# Uncharacterized protein (PF3D7_0801600) in Plasmodium falciparum

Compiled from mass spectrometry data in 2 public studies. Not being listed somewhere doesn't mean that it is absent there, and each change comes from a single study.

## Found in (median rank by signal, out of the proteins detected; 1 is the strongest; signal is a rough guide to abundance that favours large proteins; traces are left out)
* cultured cells  no. 470 of 4200 (1 study)
* gametocytes  no. 1300 of 4300 (1 study)
* cultured cells (Plasmodium falciparum with Homo sapiens)  no. 1300 of 2500 (1 study)

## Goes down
* GD1 knockout vs wild type, day 3, in Plasmodium falciparum gametocytes in cultured human red blood cells: 1.5-fold (n=5)
* GD1 knockout vs wild type, day 5, in Plasmodium falciparum gametocytes in cultured human red blood cells: 2.6-fold (n=5)